== RPS20, Small ribosomal subunit protein uS10 in Equus caballus [F6RX11] ==

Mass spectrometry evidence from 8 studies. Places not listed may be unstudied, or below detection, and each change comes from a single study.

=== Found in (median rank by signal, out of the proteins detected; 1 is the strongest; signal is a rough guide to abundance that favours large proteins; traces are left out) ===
- endometrium | rank 300 of 2000 (1 study)
- articular cartilage | rank 450 of 3000 (1 study)
- superficial digital flexor tendon | rank 710 of 4600 (1 study)
- common digital extensor tendon | rank 660 of 3800 (1 study)
- deep digital flexor tendon | rank 810 of 3900 (1 study)
- right ventricle | rank 910 of 4600 (1 study)
- yolk sac fluid | rank 350 of 660 (1 study)
- left ventricle | rank 910 of 3600 (2 studies, 900 to 930)
- left atrium | rank 950 of 3100 (3 studies, 500 to 1100)
- right atrium | rank 1100 of 3900 (2 studies, 1100 to 1200)
- myofibroblasts | rank 1300 of 3200 (1 study)